Clostridioides difficile lexA, LexA repressor [Q187P1]

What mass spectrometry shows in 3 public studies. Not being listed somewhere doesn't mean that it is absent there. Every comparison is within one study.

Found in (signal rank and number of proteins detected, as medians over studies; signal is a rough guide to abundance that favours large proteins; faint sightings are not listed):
* cultured cells  #580 of 1600 (3 studies, 540 to 780)
* cultured cells (Clostridioides difficile with Agathobacter rectalis)  #930 of 1700 (1 study)

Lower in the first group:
* Clostridioides difficile 630 grown anaerobically in mGAM medium | co-culture with Agathobacter rectalis vs mono-culture | 2.1× (n=4)